## Glycine max Phosphoribulokinase (LOC100807126) [I1L540]

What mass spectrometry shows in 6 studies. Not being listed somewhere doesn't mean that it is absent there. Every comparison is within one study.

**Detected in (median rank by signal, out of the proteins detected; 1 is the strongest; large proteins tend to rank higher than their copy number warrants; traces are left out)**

- leaf (Glycine max with Tetranychus urticae); no. 58 of 840 (1 study)
- leaf; no. 130 of 1800 (4 studies, 32 to 690)
- alternative protein food; no. 2100 of 4300 (1 study)
- seed; no. 2200 of 3500 (1 study)